**PLEOSDRAFT_174572 THUMP domain-containing protein, Pleurotus ostreatus**

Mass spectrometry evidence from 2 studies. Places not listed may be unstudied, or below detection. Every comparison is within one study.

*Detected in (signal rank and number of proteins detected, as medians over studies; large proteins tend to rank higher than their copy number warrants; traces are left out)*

cultured cells	#290 of 3900 (1 study)

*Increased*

Pleurotus ostreatus mycelium grown in submerged culture | xylose only vs glucose only as carbon source | 2-fold (n=2)
Pleurotus ostreatus mycelium grown in submerged culture | 30% glucose/70% xylose vs glucose only as carbon source | 1.7-fold (n=2)